== Dmel\CG8768 – GH17516p in Drosophila melanogaster ==

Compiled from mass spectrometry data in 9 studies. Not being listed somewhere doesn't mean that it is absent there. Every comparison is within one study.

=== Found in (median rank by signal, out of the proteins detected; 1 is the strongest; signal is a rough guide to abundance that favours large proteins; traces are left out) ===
  whole body	#770 of 4300 (2 studies, 700 to 840)
  head	#1200 of 5800 (2 studies)
  flight muscle	#1500 of 2200 (1 study)
  larva	#2400 of 5100 (2 studies, 1800 to 3000)
  S2R+ cells	#2300 of 4200 (1 study)
  prepupa	#2900 of 6900 (1 study)
  testis	#3500 of 5700 (1 study)

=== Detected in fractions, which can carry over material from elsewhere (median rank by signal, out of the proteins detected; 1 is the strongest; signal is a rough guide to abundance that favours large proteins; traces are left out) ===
  S2 cells, lipid droplets	#940 of 4100 (1 study)

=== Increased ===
  POLγ exonuclease-deficient mtDNA mutator vs tamas wild-type control [fat body of third instar Drosophila melanogaster larvae]: 3.3-fold (n=4)